**Isoquinoline 1-oxidoreductase subunit alpha (iorA-II) in Pseudomonas putida**

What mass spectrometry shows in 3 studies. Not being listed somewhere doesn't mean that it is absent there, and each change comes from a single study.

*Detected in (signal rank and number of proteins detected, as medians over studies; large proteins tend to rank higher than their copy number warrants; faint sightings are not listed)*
  cultured cells  #1600 of 3700 (1 study)

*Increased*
  isoprenol vs no isoprenol [Pseudomonas putida KT2440 strain HGL0500 cultured in M9 glucose medium]: quantified only in 0500 isoprenol (n=3)
  isoprenol vs no isoprenol [Pseudomonas putida KT2440 strain HGL0638 cultured in M9 glucose medium]: quantified only in 0638 isoprenol (n=3)
  isoprenol vs no isoprenol [Pseudomonas putida KT2440 strain HGL0640 cultured in M9 glucose medium]: quantified only in 0640 isoprenol (n=3)

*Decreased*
  L-malate added to D-alanine vs D-alanine alone [engineered Pseudomonas putida KT2440 strain grown in M9 minimal medium]: quantified only in alanine (n=3)